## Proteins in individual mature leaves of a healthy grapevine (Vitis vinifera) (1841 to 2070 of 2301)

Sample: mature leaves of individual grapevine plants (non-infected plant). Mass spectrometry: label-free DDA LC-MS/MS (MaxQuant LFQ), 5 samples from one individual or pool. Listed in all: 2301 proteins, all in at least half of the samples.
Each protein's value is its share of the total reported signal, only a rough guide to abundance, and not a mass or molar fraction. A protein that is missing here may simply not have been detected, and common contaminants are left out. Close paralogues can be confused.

VIT_08s0007g04400 (RNA helicase): 9.2 ppm; VIT_13s0147g00220 (ACT domain-containing protein ACR): 9.2 ppm, seen in 4 of 5; VITISV_032501 (EndoU domain-containing protein): 9.2 ppm, seen in 4 of 5; VITISV_004660 (Uncharacterized protein): 9.2 ppm, seen in 4 of 5; VIT_08s0040g02630 (Large ribosomal subunit protein uL23 N-terminal domain-containing protein): 9.2 ppm; VIT_05s0077g01270 (Acetate/butyrate--CoA ligase AAE7, peroxisomal): 9.2 ppm, seen in 4 of 5; VIT_16s0098g01180 (NADP-dependent oxidoreductase domain-containing protein): 9.2 ppm, seen in 4 of 5; VIT_13s0019g05290 (Acyl-CoA-binding domain-containing protein): 9.1 ppm, seen in 4 of 5; VIT_09s0002g02070 (Protein FLX-like 3): 9.1 ppm, seen in 3 of 5; VIT_14s0108g01290 (Uncharacterized protein): 9.1 ppm; CWINV (Beta-fructofuranosidase, insoluble isoenzyme CWINV1): 9.1 ppm; VIT_01s0127g00440 (ADP-ribosylation factor): 9.1 ppm; VIT_06s0004g02910 (RuvB-like helicase): 9.1 ppm; ANR (Anthocyanidin reductase ((2S)-flavan-3-ol-forming)): 9.1 ppm, seen in 4 of 5; MLO1 (MLO-like protein): 9.1 ppm, seen in 4 of 5; VIT_09s0002g02200 (Protein ROOT HAIR DEFECTIVE 3 homolog): 9.1 ppm, seen in 3 of 5; VIT_13s0067g02560 (GATA-type transcription activator N-terminal domain-containing protein): 9.1 ppm.
VIT_18s0072g01000 (Dihydrolipoamide acetyltransferase component of pyruvate dehydrogenase complex): 9 ppm; VIT_13s0084g00620 (Peptidyl-prolyl cis-trans isomerase): 9 ppm; VIT_07s0031g01640 (ABC transporter F family member 5): 9 ppm, seen in 3 of 5; VIT_00s0220g00180 (beta-N-acetylhexosaminidase): 9 ppm, seen in 4 of 5; VIT_07s0005g01220 (DnaJ protein ERDJ3B): 9 ppm, seen in 4 of 5; VIT_08s0007g03670 (GDSL esterase/lipase): 8.9 ppm, seen in 4 of 5; VIT_14s0060g02410 (ACB domain-containing protein): 8.9 ppm; VIT_08s0032g01150 (t-SNARE coiled-coil homology domain-containing protein): 8.9 ppm; VIT_16s0039g01610 (V-type proton ATPase subunit H): 8.9 ppm; VIT_07s0031g00200 (CBS domain-containing protein): 8.9 ppm, seen in 4 of 5; VIT_15s0048g00370 (transketolase): 8.9 ppm, seen in 4 of 5; VIT_12s0142g00190 (Uncharacterized protein): 8.9 ppm; VITISV_021049 (Fungal lipase-like domain-containing protein): 8.8 ppm, seen in 4 of 5; VIT_19s0093g00310 (Uncharacterized protein): 8.8 ppm; PDS1 (Uncharacterized protein): 8.8 ppm, seen in 4 of 5; VIT_06s0080g01100 (Protein FAM210B, mitochondrial): 8.8 ppm, seen in 4 of 5; VIT_07s0141g00260 (Protein OSB2, chloroplastic): 8.8 ppm.
VIT_19s0090g00410 (Uncharacterized protein): 8.8 ppm; VIT_05s0020g05060 (Cellulose synthase-like protein G2): 8.8 ppm; VIT_18s0122g00190 (Uncharacterized protein): 8.8 ppm; VITISV_021939 (26S proteasome non-ATPase regulatory subunit 1 homolog): 8.8 ppm; VIT_19s0090g00910 (Pyridoxal phosphate homeostasis protein): 8.8 ppm, seen in 4 of 5; VITISV_002664 (RRM domain-containing protein): 8.8 ppm; rpl22 (50S ribosomal protein L22, chloroplastic): 8.8 ppm; VIT_02s0025g03150 (Nucleoporin autopeptidase): 8.7 ppm; VIT_19s0090g01820 (DUF21 domain-containing protein, chloroplastic): 8.7 ppm; VIT_19s0177g00310 (Tryptophan synthase): 8.7 ppm, seen in 4 of 5; VIT_00s0220g00090 (Mitochondrial proton/calcium exchanger protein): 8.7 ppm, seen in 4 of 5; VITISV_015015 (Jasmonic acid-amido synthetase JAR1-like): 8.7 ppm, seen in 4 of 5; VIT_03s0063g02410 (SWI/SNF complex subunit SWI3D): 8.7 ppm, seen in 4 of 5; VIT_16s0022g02070 (Iron-binding zinc finger CDGSH type domain-containing protein): 8.6 ppm, seen in 4 of 5; VIT_19s0090g01130 (EH domain-containing protein 1): 8.6 ppm, seen in 3 of 5; VIT_06s0004g05730 (Uncharacterized protein): 8.6 ppm, seen in 3 of 5; VIT_10s0116g00390 (Pyruvate, phosphate dikinase regulatory protein, chloroplastic): 8.6 ppm.
VIT_11s0016g02650 (60S ribosomal protein L31): 8.6 ppm, seen in 4 of 5; VIT_01s0127g00260 (ATP citrate synthase): 8.6 ppm, seen in 4 of 5; VIT_08s0007g08540 (magnesium chelatase): 8.5 ppm; rps12-A (Small ribosomal subunit protein uS12cz/uS12cy): 8.5 ppm, seen in 4 of 5; VIT_01s0011g00240 (Carbohydrate kinase PfkB domain-containing protein): 8.5 ppm, seen in 4 of 5; VITISV_013255 (Translation factor GUF1 homolog, chloroplastic): 8.5 ppm; VIT_01s0011g05450 (Protein plant cadmium resistance 2): 8.5 ppm; VIT_06s0080g00160 (Protein suppressor of K(+) transport growth defect 1): 8.5 ppm; VIT_06s0004g02890 (Protein disulfide-isomerase): 8.5 ppm, seen in 4 of 5; VIT_01s0011g02030 (Carboxypeptidase): 8.4 ppm; sdh3 (Succinate dehydrogenase subunit 3): 8.4 ppm; VIT_01s0026g01000 (DExH-box ATP-dependent RNA helicase DExH15 chloroplastic): 8.4 ppm, seen in 4 of 5; VIT_04s0044g01310 (NAD(P)H-quinone oxidoreductase subunit O, chloroplastic): 8.4 ppm; VIT_12s0034g02230 (UDP-glucose:glycoprotein glucosyltransferase): 8.4 ppm; VIT_13s0019g00840 (UDP-glucuronate decarboxylase): 8.4 ppm, seen in 3 of 5; VIT_13s0067g03060 (tRNA-binding domain-containing protein): 8.4 ppm; VIT_01s0010g02670 (3-oxoacyl-[acyl-carrier-protein] reductase): 8.3 ppm, seen in 4 of 5.
VIT_16s0098g01270 (Vacuolar protein sorting-associated protein 26A): 8.3 ppm, seen in 4 of 5; VIT_02s0025g01000 (V-type proton ATPase subunit E): 8.3 ppm, seen in 4 of 5; VIT_08s0007g08390 (Uncharacterized protein): 8.3 ppm, seen in 4 of 5; VIT_01s0011g06540 (Transmembrane 9 superfamily member): 8.3 ppm; VIT_08s0032g00600 (ubiquitinyl hydrolase 1): 8.3 ppm; VIT_05s0020g02990 (40S ribosomal protein S16): 8.3 ppm; METK2 (S-adenosylmethionine synthase 2): 8.3 ppm; VITISV_033907 (GS catalytic domain-containing protein): 8.2 ppm; VIT_04s0023g01540 (Acidic leucine-rich nuclear phosphoprotein 32-related protein): 8.2 ppm, seen in 4 of 5; VIT_19s0015g00920 (Heterogeneous nuclear ribonucleoprotein 27C): 8.2 ppm; VITISV_036765 (glutamine--tRNA ligase): 8.2 ppm, seen in 4 of 5; VIT_04s0023g01320 (NAD(P)H dehydrogenase (quinone)): 8.2 ppm; VIT_03s0063g02060 (Phospholipase A-2-activating protein): 8.2 ppm, seen in 4 of 5; VIT_04s0023g00080 (Protein LUTEIN DEFICIENT 5, chloroplastic): 8.1 ppm, seen in 4 of 5; VIT_01s0011g01520 (2,4-dienoyl-CoA reductase [(3E)-enoyl-CoA-producing]): 8.1 ppm; VIT_02s0025g03540 (Tubulin beta chain): 8.1 ppm; VIT_06s0004g05480 (Eukaryotic translation initiation factor 3 subunit G): 8.1 ppm.
VIT_06s0004g05920 (Proliferating cell nuclear antigen): 8.1 ppm; VIT_06s0061g01380 (Stress-response A/B barrel domain-containing protein): 8 ppm, seen in 3 of 5; VIT_01s0011g06340 (IAA-alanine resistance protein 1): 8 ppm; VIT_06s0004g02320 (PTM/DIR17-like Tudor domain-containing protein): 8 ppm; VIT_14s0030g01910 (PITH domain-containing protein): 8 ppm, seen in 3 of 5; VIT_06s0080g00030 (NADP-dependent oxidoreductase domain-containing protein): 7.9 ppm, seen in 3 of 5; VIT_11s0052g00620 (Plasma membrane ATPase): 7.8 ppm, seen in 4 of 5; VIT_06s0004g01480 (Lipoxygenase): 7.8 ppm; VIT_01s0010g03600 (REF/SRPP-like protein): 7.8 ppm; VIT_18s0001g14040 (Endoglucanase): 7.8 ppm, seen in 4 of 5; VIT_14s0060g01510 (Importin subunit alpha): 7.8 ppm; VIT_00s0227g00190 (HotDog ACOT-type domain-containing protein): 7.8 ppm; VITISV_018664 (Lysosomal Pro-X carboxypeptidase): 7.8 ppm, seen in 3 of 5; VIT_13s0067g03160 (Ubiquinol-cytochrome c reductase complex 6.7 kDa protein): 7.8 ppm, seen in 4 of 5; VIT_04s0044g00110 (HMG box domain-containing protein): 7.7 ppm; VITISV_028551 (5-methyltetrahydropteroyltriglutamate--homocysteine S-methyltransferase): 7.7 ppm; VITISV_018882 (60S ribosomal protein L13): 7.7 ppm, seen in 4 of 5.
VIT_09s0002g02500 (Ubiquitin carboxyl-terminal hydrolase): 7.7 ppm, seen in 3 of 5; SAND (Vacuolar fusion protein MON1 homolog): 7.7 ppm, seen in 3 of 5; VIT_03s0038g03220 (LysM domain-containing protein): 7.7 ppm; VIT_19s0014g00170 (Peptide-methionine (R)-S-oxide reductase): 7.7 ppm, seen in 3 of 5; VIT_16s0098g01900 (Pectinesterase): 7.7 ppm, seen in 3 of 5; VIT_06s0004g06080 (Protein NRT1/ PTR family 8.1): 7.7 ppm; VIT_08s0058g00140 (Ammonium transporter): 7.7 ppm; VIT_19s0027g00380 (Renalase): 7.7 ppm; Trx (Thioredoxin h): 7.6 ppm, seen in 4 of 5; VIT_03s0038g04010 (Damage-control phosphatase ARMT1-like metal-binding domain-containing protein): 7.6 ppm; VIT_17s0000g04660 (Agmatine deiminase): 7.6 ppm, seen in 3 of 5; VIT_14s0128g00380 (Protein YIPF): 7.6 ppm; VIT_14s0030g02170 (EF-hand domain-containing protein): 7.6 ppm, seen in 3 of 5; VIT_07s0005g04900 (Protein LOW PSII ACCUMULATION 1, chloroplastic): 7.6 ppm; VIT_06s0061g00450 (4-coumarate--CoA ligase-like 7): 7.6 ppm; VIT_07s0141g00730 (H15 domain-containing protein): 7.6 ppm; VIT_17s0000g01550 (AAA+ ATPase domain-containing protein): 7.6 ppm.
VIT_03s0097g00590 (Mitochondrial import receptor subunit TOM40-1): 7.5 ppm; VIT_02s0025g01750 (Cellulose synthase-like protein G3): 7.5 ppm; VIT_05s0102g00730 (Protein YIF1B): 7.5 ppm; VIT_01s0127g00270 (Signal recognition particle receptor subunit beta): 7.4 ppm, seen in 3 of 5; VIT_01s0127g00160 (Cysteine-rich receptor-like protein kinase 2): 7.4 ppm, seen in 4 of 5; VIT_19s0015g00470 (threonine--tRNA ligase): 7.4 ppm, seen in 3 of 5; VIT_00s0204g00170 (Light-harvesting complex-like protein 3 isotype 2, chloroplastic): 7.4 ppm, seen in 4 of 5; VIT_18s0001g11580 (Cytochrome P450 82A3): 7.4 ppm, seen in 4 of 5; GATA (Glutamyl-tRNA(Gln) amidotransferase subunit A, chloroplastic/mitochondrial): 7.4 ppm; VIT_03s0180g00140 (Sialate O-acetylesterase domain-containing protein): 7.4 ppm, seen in 4 of 5; VIT_12s0059g01130 (non-specific serine/threonine protein kinase): 7.4 ppm, seen in 4 of 5; VIT_15s0046g03380 (K(+) efflux antiporter 2, chloroplastic): 7.4 ppm, seen in 4 of 5; VIT_19s0014g00290 (UDP-glucose 4,6-dehydratase): 7.3 ppm, seen in 3 of 5; VIT_06s0009g01320 (L-ascorbate oxidase): 7.3 ppm, seen in 4 of 5; VIT_01s0010g02760 (Urease): 7.3 ppm; VIT_13s0019g05070 (Uncharacterized protein): 7.3 ppm, seen in 4 of 5; VIT_05s0049g00010 (Cellulose synthase-like protein G2): 7.2 ppm.
VIT_02s0025g05140 (ATP-dependent Clp protease proteolytic subunit): 7.2 ppm, seen in 3 of 5; VIT_17s0119g00350 (3,4-dihydroxy-2-butanone kinase): 7.2 ppm, seen in 4 of 5; VIT_12s0034g01370 (Protein RETICULATA-related 1, chloroplastic): 7.2 ppm; VIT_03s0038g04510 (AAA+ ATPase domain-containing protein): 7.2 ppm; VIT_07s0104g00970 (Histone H2A): 7.2 ppm, seen in 4 of 5; VIT_00s0187g00040 (Cysteine proteinase inhibitor): 7.2 ppm; VIT_03s0038g02670 (Uncharacterized protein): 7.2 ppm, seen in 3 of 5; VIT_10s0116g00550 (Dolichyl-diphosphooligosaccharide--protein glycosyltransferase subunit 3B): 7.2 ppm; VIT_00s0370g00020 (Clathrin light chain): 7.1 ppm, seen in 4 of 5; VIT_02s0025g00370 (2-C-methyl-D-erythritol 2,4-cyclodiphosphate synthase domain-containing protein): 7.1 ppm; VIT_14s0006g01880 (ATP-dependent Clp protease proteolytic subunit): 7.1 ppm, seen in 3 of 5; VIT_15s0046g03200 (RNA helicase): 7.1 ppm; VIT_06s0061g00010 (Mg-protoporphyrin IX chelatase): 7.1 ppm; VIT_09s0002g01560 (LsmAD domain-containing protein): 7.1 ppm; VIT_07s0005g00560 (60S ribosomal protein L22-2): 7.1 ppm; VIT_18s0001g14360 (Tubulin beta chain): 7.1 ppm, seen in 4 of 5; VITISV_014971 (EF-hand domain-containing protein): 7.1 ppm.
VIT_17s0000g05850 (ABC transporter domain-containing protein): 7.1 ppm, seen in 3 of 5; VIT_08s0007g06710 (Activator of 90 kDa heat shock protein ATPase-like 1): 7 ppm; VIT_07s0005g03660 (NECAP PHear domain-containing protein): 7 ppm, seen in 4 of 5; VIT_06s0080g01270 (MBD domain-containing protein): 7 ppm, seen in 3 of 5; VIT_13s0019g01260 (3-oxo-5-alpha-steroid 4-dehydrogenase C-terminal domain-containing protein): 7 ppm, seen in 3 of 5; VIT_00s0184g00110 (DOMON domain-containing protein): 7 ppm; VIT_05s0094g01160 (Enoyl reductase (ER) domain-containing protein): 7 ppm; VIT_02s0087g00690 (AP-4 complex subunit epsilon): 7 ppm; VIT_06s0004g03700 (non-specific serine/threonine protein kinase): 7 ppm; VIT_13s0019g04770 (Exocyst complex component Sec8): 7 ppm, seen in 3 of 5; VIT_11s0016g02080 (Serine aminopeptidase S33 domain-containing protein): 6.9 ppm, seen in 3 of 5; VIT_17s0000g01720 (Nucleolar protein 56): 6.9 ppm, seen in 4 of 5; VIT_03s0017g01060 (Peptidylprolyl isomerase): 6.9 ppm, seen in 3 of 5; VIT_06s0080g00560 (N-carbamoylputrescine amidase): 6.9 ppm; VIT_06s0080g00880 (Nicalin): 6.9 ppm; VIT_00s0868g00020 (Histone H2A): 6.9 ppm, seen in 4 of 5; VIT_18s0001g13570 (EF-hand domain-containing protein): 6.9 ppm, seen in 4 of 5.
VIT_03s0038g02430 (Histone-binding protein RBBP4-like N-terminal domain-containing protein): 6.9 ppm, seen in 4 of 5; VIT_04s0023g02690 (Beta-galactosidase): 6.9 ppm, seen in 4 of 5; ADH2 (Uncharacterized protein): 6.9 ppm, seen in 4 of 5; VITISV_010074 (NADH dehydrogenase [ubiquinone] 1 alpha subcomplex assembly factor 3): 6.9 ppm, seen in 4 of 5; VIT_11s0037g00930 (GDP-L-fucose synthase): 6.8 ppm, seen in 4 of 5; VIT_15s0024g00700 (Lysine--tRNA ligase): 6.8 ppm, seen in 4 of 5; VIT_00s1231g00010 (Serine-tRNA synthetase type1 N-terminal domain-containing protein): 6.8 ppm, seen in 4 of 5; VIT_02s0025g03430 (GMP synthase [glutamine-hydrolyzing]): 6.8 ppm, seen in 3 of 5; VIT_04s0008g06080 (Trafficking protein particle complex II-specific subunit 120-like): 6.8 ppm; VITISV_030592 (Methyltransferase): 6.8 ppm, seen in 4 of 5; VIT_09s0002g00880 (RRM domain-containing protein): 6.7 ppm; VIT_05s0062g00220 (Protein TIC 22-like, chloroplastic): 6.7 ppm, seen in 3 of 5; VIT_11s0037g00570 (Spermidine hydroxycinnamoyl transferase): 6.7 ppm, seen in 4 of 5; VIT_14s0068g00420 (alpha-amylase): 6.6 ppm, seen in 4 of 5; VIT_12s0178g00200 (Actin-101): 6.6 ppm; VIT_11s0052g00880 (NADPH--cytochrome P450 reductase): 6.6 ppm, seen in 4 of 5; VIT_03s0180g00280 (Glycosyltransferase): 6.6 ppm, seen in 4 of 5.
VITISV_015143 (Uncharacterized protein): 6.6 ppm, seen in 4 of 5; VIT_07s0005g00260 (ABC-type xenobiotic transporter): 6.6 ppm, seen in 4 of 5; VIT_00s0370g00060 (AB hydrolase-1 domain-containing protein): 6.6 ppm, seen in 3 of 5; VITISV_040144 (Lipoyl-binding domain-containing protein): 6.5 ppm, seen in 3 of 5; VIT_10s0003g01940 (non-specific serine/threonine protein kinase): 6.5 ppm; VIT_07s0130g00170 (Cleft lip and palate transmembrane protein 1-like): 6.5 ppm, seen in 4 of 5; VIT_12s0055g00480 (Amine oxidase domain-containing protein): 6.5 ppm, seen in 3 of 5; VIT_14s0083g00960 (Auxin transport protein BIG): 6.5 ppm, seen in 4 of 5; VIT_04s0008g00910 (histone deacetylase): 6.5 ppm, seen in 4 of 5; VIT_02s0025g00640 (Reticulon-like protein): 6.5 ppm, seen in 4 of 5; VIT_07s0129g00610 (FRIGIDA-like protein): 6.5 ppm; VIT_01s0026g01430 (DUF569 domain-containing protein): 6.5 ppm, seen in 4 of 5; VIT_12s0134g00460 (Ig-like domain-containing protein): 6.4 ppm, seen in 4 of 5; VIT_16s0050g02630 (AAA+ ATPase domain-containing protein): 6.4 ppm, seen in 4 of 5; VIT_08s0040g00470 (Calmodulin): 6.4 ppm; VIT_13s0074g00150 (Dihydrolipoamide acetyltransferase component of pyruvate dehydrogenase complex): 6.4 ppm, seen in 3 of 5; VITISV_034773 (isoleucine--tRNA ligase): 6.4 ppm, seen in 4 of 5.
VIT_16s0050g00390 (Oxalate--CoA ligase): 6.4 ppm, seen in 4 of 5; VIT_09s0054g01410 (Terpene cyclase/mutase family member): 6.4 ppm; VIT_11s0016g00220 (glucan endo-1,3-beta-D-glucosidase): 6.4 ppm, seen in 3 of 5; VITISV_033223 (Stress-related protein): 6.3 ppm, seen in 4 of 5; VIT_01s0011g01050 (EGF-like calcium-binding domain-containing protein): 6.3 ppm, seen in 4 of 5; VIT_16s0013g00240 (4a-hydroxytetrahydrobiopterin dehydratase): 6.3 ppm; VIT_04s0044g00190 (Enoyl reductase (ER) domain-containing protein): 6.2 ppm, seen in 3 of 5; VIT_19s0085g01160 (Membrane protein YuiD): 6.2 ppm, seen in 4 of 5; VIT_18s0157g00200 (Dehydrogenase/reductase SDR family member 12): 6.2 ppm, seen in 4 of 5; VIT_07s0104g00160 (Small nuclear ribonucleoprotein Sm D1): 6.2 ppm, seen in 3 of 5; VIT_06s0004g04200 (Ras-related protein RABE1c): 6.2 ppm; VIT_19s0015g01010 (Farnesyl diphosphate synthase): 6.2 ppm, seen in 3 of 5; VIT_18s0001g03580 (Ubiquitin-fold modifier 1): 6.2 ppm, seen in 4 of 5; VIT_02s0033g01330 (ACB domain-containing protein): 6.2 ppm, seen in 4 of 5; VIT_08s0040g01280 (UBA domain-containing protein): 6.2 ppm; VIT_02s0025g03660 (Uncharacterized protein): 6.2 ppm; VIT_18s0001g13250 (Thioredoxin): 6.2 ppm.
VIT_17s0000g07070 (Glycosyltransferase N-terminal domain-containing protein): 6.2 ppm, seen in 3 of 5; VIT_12s0028g02220 (UBC core domain-containing protein): 6.2 ppm; VIT_03s0088g00710 (SCP domain-containing protein): 6.2 ppm, seen in 3 of 5; VIT_07s0031g03150 (Enoyl reductase (ER) domain-containing protein): 6.2 ppm, seen in 3 of 5; VITISV_040398 (Type II peroxiredoxin 1): 6.1 ppm, seen in 4 of 5; VIT_18s0122g01190 (Uncharacterized protein): 6.1 ppm; VIT_02s0025g02550 (AB hydrolase-1 domain-containing protein): 6.1 ppm, seen in 4 of 5; VITISV_003752 (FAD-binding PCMH-type domain-containing protein): 6.1 ppm, seen in 4 of 5; VIT_11s0037g00210 (Transmembrane 9 superfamily member): 6.1 ppm, seen in 4 of 5.